**PRMT5 – Protein arginine N-methyltransferase 5 in Oryza sativa**

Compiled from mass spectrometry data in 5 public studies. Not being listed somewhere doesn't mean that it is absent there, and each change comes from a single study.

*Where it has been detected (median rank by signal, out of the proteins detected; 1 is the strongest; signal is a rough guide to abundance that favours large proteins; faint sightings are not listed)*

• seed; rank 1400 of 6000 (1 study)
• shoot; rank 2500 of 4300 (1 study)
• shoot (Oryza sativa with Rhizoctonia solani); rank 2600 of 4300 (1 study)
• leaf; rank 3800 of 7700 (4 studies, 1900 to 5800)

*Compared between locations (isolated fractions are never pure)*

• Oryza sativa; seed vs leaf: 2.3× higher (n=3)